CTHT_0038480, Phospholipase in Chaetomium thermophilum

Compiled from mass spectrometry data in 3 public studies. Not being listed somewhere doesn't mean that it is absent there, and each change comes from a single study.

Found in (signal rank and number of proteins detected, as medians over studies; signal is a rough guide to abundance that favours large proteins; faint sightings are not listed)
- mycelium: no. 560 of 3700 (1 study)
- cultured cells: no. 1800 of 5000 (1 study)

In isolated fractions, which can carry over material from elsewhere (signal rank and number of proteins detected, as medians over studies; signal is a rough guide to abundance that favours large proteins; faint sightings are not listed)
- cultured cells, high-molecular-weight SEC fractions: no. 680 of 3000 (1 study)